## TYR_PHOSPHATASE_2 domain-containing protein (PTP4A1) in Gallus gallus

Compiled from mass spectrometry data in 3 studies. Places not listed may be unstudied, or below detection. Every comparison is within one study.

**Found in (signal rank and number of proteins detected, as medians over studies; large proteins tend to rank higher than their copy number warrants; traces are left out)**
midbrain	rank 3300 of 5800 (1 study)
DT40 cells	rank 3700 of 6100 (1 study)
chondrogenic micromass culture	rank 3900 of 5900 (1 study)

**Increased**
day 15 vs day 1 of chondrogenic culture, in chondrogenic micromass cultures from chicken embryonic limb bud chondroprogenitor cells: 1.9x (n=3)